5564798 (ATP synthase subunit d, mitochondrial), Aedes aegypti

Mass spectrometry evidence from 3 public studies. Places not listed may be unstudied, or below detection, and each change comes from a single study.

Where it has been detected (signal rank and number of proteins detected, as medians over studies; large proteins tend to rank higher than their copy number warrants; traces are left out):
  larva | rank 75 of 860 (1 study)
  testis (Aedes aegypti with Wolbachia pipientis) | rank 360 of 2400 (1 study)
  embryo (Aedes aegypti with Wolbachia pipientis) | rank 340 of 1000 (1 study)
  Aag-2 cells | rank 530 of 1400 (1 study)
  Aag-2 cells (Aedes aegypti with Chikungunya virus) | rank 710 of 1300 (1 study)